AdaPtin, Small chain (Clathrin associated complex) (aps-3), Caenorhabditis elegans

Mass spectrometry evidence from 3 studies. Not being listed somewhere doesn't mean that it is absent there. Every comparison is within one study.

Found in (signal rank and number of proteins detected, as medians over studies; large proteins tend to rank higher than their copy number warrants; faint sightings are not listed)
- young adult | no. 3200 of 5400 (1 study)
- whole animal | no. 4100 of 6000 (1 study)

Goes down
- tif-1A RNAi vs control RNAi at adult day 12, in whole adult Caenorhabditis elegans worms fed E. coli HT115: 1.6-fold (n=5)